## Mtx3 Metaxin in Mus musculus

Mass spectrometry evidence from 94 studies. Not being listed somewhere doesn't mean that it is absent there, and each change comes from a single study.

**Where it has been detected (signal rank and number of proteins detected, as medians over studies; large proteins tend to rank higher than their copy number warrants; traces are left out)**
cortex  #1500 of 6700 (1 study)
dentate gyrus  #1400 of 4700 (1 study)
midbrain  #1500 of 5100 (1 study)
cerebellum  #1700 of 6000 (5 studies, 1200 to 2700)
nucleus accumbens  #1700 of 5400 (1 study)
thalamus  #2300 of 8800 (1 study)
striatum  #2000 of 5100 (5 studies, 1400 to 2600)
brain  #2200 of 5900 (20 studies, middle half 1800 to 2600)
olfactory bulb  #2100 of 5200 (2 studies, 1900 to 2400)
astrocytes  #2400 of 6200 (1 study)
hippocampus  #2500 of 6600 (14 studies, middle half 1700 to 2900)
hypothalamus  #2500 of 6200 (4 studies, 1800 to 3100)
primary neurons  #3400 of 9200 (1 study)
spinal cord  #2000 of 3300 (1 study)
prefrontal cortex  #2800 of 5600 (4 studies, 2300 to 3000)
cultured hippocampal neurons  #2500 of 4400 (1 study)
cerebral cortex  #3000 of 6300 (7 studies, 1900 to 4400)
adipose tissue  #3100 of 6500 (1 study)
NSC-34 cells  #3100 of 6300 (1 study)
kidney tubules  #3200 of 6600 (1 study)
brain endothelial cells  #3200 of 6400 (2 studies, 2900 to 3500)
MIN6 cells  #3800 of 8300 (1 study)
cortical neurons  #4000 of 7700 (2 studies, 3200 to 4700)
cortical astrocytes  #3700 of 6500 (1 study)
kidney  #4200 of 7300 (4 studies, 3400 to 5300)
gonadal white adipocytes  #4300 of 7600 (1 study)
pancreatic islets  #3800 of 5900 (3 studies, 3100 to 5000)
hepatocytes  #4400 of 7700 (2 studies, 3900 to 4800)
embryonic fibroblasts  #4600 of 7700 (1 study)
liver  #4800 of 8400 (4 studies, 4000 to 5500)
lung  #4200 of 6300 (1 study)
hippocampal neurons  #4900 of 8000 (1 study)
stomach  #4700 of 7100 (1 study)
hepatoma cells  #5600 of 8600 (1 study)
testis  #5700 of 8900 (2 studies, 4900 to 6500)
glomeruli  #6600 of 9700 (1 study)

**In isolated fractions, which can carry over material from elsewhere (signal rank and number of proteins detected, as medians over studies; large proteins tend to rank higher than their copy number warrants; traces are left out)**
brown adipose tissue, mitochondria  #830 of 4300 (1 study)
brain and spinal cord, myelin  #900 of 4400 (1 study)
hippocampus, synaptosomes  #1400 of 8100 (1 study)
cerebral cortex, synaptosomes  #1700 of 8100 (1 study)
cerebral cortex, cytosol  #2000 of 8200 (1 study)
cerebral cortex, synaptoneurosomes  #2100 of 8600 (1 study)
striatum, synaptosomes  #2100 of 7800 (1 study)
hippocampus, cytosol  #2300 of 7800 (1 study)

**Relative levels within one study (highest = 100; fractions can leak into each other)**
brain 100, liver 68, kidney 36
brain 100, kidney 42, stomach 31, lung 20, down to subcutaneous white adipose tissue 14
tectum 100, cerebellum 95, striatum 76, hippocampus 60, down to olfactory bulb 47

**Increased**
brain of C57BL/6J mice; 4 weeks vs 1 week of age: 2.7-fold (n=9)
crude mitochondrial fraction from brown adipose tissue of adult mice; cold (6 °C) for 3 days vs thermoneutrality (30 °C): 1.5-fold (n=3)
crude mitochondrial fraction from brown adipose tissue of adult mice; cold (6 °C) for 7 days vs thermoneutrality (30 °C): 1.8-fold (n=3)
primary CD4+ T cells from mice transduced with an empty vector; CD3/CD28 activation for 48 h vs non-stimulated, empty vector: quantified only in Control 48 h (n=4)
kidney of C57BL/6J mice; 4 weeks vs 1 week of age: 2.4-fold (n=10)

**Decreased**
medium conditioned for 24 h by gonadal white adipose tissue adipocytes from high-fat-diet-fed mice; medium from Atg7 knockout adipocytes vs medium from wild type adipocytes, both on high-fat diet: 2.1-fold (n=4)

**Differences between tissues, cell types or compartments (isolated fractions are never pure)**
Mus musculus; isolated brain endothelial cells vs full brain tissue: 3.4-fold lower (n=4)
Mus musculus; cerebellum vs frontal cortex: 1.8-fold higher (n=8)
Mus musculus; kidney vs brain: 2.8-fold lower (n=2)
Mus musculus; liver vs brain: 1.5-fold lower (n=2)

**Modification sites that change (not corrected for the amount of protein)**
S249 phosphorylation (D3YTP3): mouse 3T3-L1 adipocytes differentiated in culture; dexamethasone vs untreated, both insulin-stimulated: 2.1-fold higher (n=4)
S249 phosphorylation (D3YTP3): mouse 3T3-L1 adipocytes differentiated in culture; dexamethasone vs untreated, both unstimulated: 2.7-fold higher (n=4)
S284 phosphorylation (D3YTP3): mouse 3T3-L1 adipocytes differentiated in culture; dexamethasone vs untreated, both insulin-stimulated: 1.5-fold lower (n=4)
S284 phosphorylation (D3YTP3): mouse 3T3-L1 adipocytes differentiated in culture; TNF vs untreated, both insulin-stimulated: 1.8-fold lower (n=4)
S284 phosphorylation (D3YTP3): mouse 3T3-L1 adipocytes differentiated in culture; dexamethasone vs untreated, both unstimulated: 1.6-fold lower (n=4)
S284 phosphorylation (D3YTP3): mouse Ba/F3 cells expressing FLT3-ITD with the insertion in the juxtamembrane domain; quizartinib (24 h) vs untreated: 2.3-fold higher (n=4)
S284 phosphorylation (D3YTP3): brain (anterior left hemisphere) of mice; P301S (PS19) tauopathy model vs wild type: 1.6-fold higher (n=4)
S311 phosphorylation (D3YTP3): 3T3-L1 adipocytes differentiated in culture from fibroblasts; BCNU and auranofin (2 h) vs untreated, both without insulin: 3.4-fold higher (n=4)
S311 phosphorylation (D3YTP3): 3T3-L1 adipocytes differentiated in culture from fibroblasts; insulin stimulation vs no insulin, both untreated: 5.7-fold higher (n=4)
S311 phosphorylation (D3YTP3): mouse 3T3-L1 adipocytes differentiated in culture; LY2090314 (100 nM, 20 min) vs DMSO: 1.6-fold higher (n=4)
S311 phosphorylation (D3YTP3): mouse 3T3-L1 adipocytes differentiated in culture; insulin (100 nM, 10 min) vs no insulin, in control cells: 6.6-fold higher (n=6)
S311 phosphorylation (D3YTP3): mouse 3T3-L1 adipocytes differentiated in culture; insulin (100 nM, 10 min) vs no insulin, in dexamethasone-treated cells: 3.6-fold higher (n=4)
S311 phosphorylation (D3YTP3): mouse 3T3-L1 adipocytes differentiated in culture; insulin (100 nM, 10 min) vs no insulin, in TNF-treated cells: 4.7-fold higher (n=4); this study has 6 more such comparisons
S311 phosphorylation (D3YTP3): Erk1-knockout, Erk2-null mouse embryonic stem cells expressing analogue-sensitive Erk2 Q103A and inducible cRAF-ErT2; 4OHT induction of cRAF-ErT2 (2 h) vs non-induced, both with DMSO: 1.9-fold higher (n=3)
S311 phosphorylation (D3YTP3): striatum of mice; low dose SKF vs vehicle: 14-fold higher (n=4)